Spleen metabolites of SPF-colonized versus germ-free mice at 12 weeks

Spleen was taken from mice carrying a complex specific-pathogen-free (SPF) microbiota and from germ-free mice, including both sexes. Polar metabolites were measured by targeted HILIC LC-MS in negative mode.

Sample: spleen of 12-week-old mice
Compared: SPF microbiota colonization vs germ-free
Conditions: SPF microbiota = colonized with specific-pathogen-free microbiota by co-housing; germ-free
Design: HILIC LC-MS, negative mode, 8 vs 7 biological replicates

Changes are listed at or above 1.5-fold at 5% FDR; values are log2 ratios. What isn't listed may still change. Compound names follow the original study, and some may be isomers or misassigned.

Of 116 compounds tested, 5 were higher and 3 lower in “SPF microbiota” than in “germ-free”.

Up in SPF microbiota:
N-Acetylglutamic acid  +1.0, 8/8 agree
Methyl beta-D-galactoside  +1.0, 8/8 agree
Orotic acid  +0.9, 8/8 agree
Thymidine  +0.8, 8/8 agree

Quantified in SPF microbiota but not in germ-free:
Indoxyl sulfate  8/8 replicates

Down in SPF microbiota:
2,4-Dihydroxyacetophenone  -1.0, 8/8 agree
N-Acetylleucine  -0.7, 8/8 agree
Fucose  -0.7, 8/8 agree

Indoxyl sulfate, a host-sulfated product of bacterial tryptophan breakdown, is detected only in colonized spleens. Because the spleen is rich in blood, it probably arrives from the circulation. The few other differences are modest.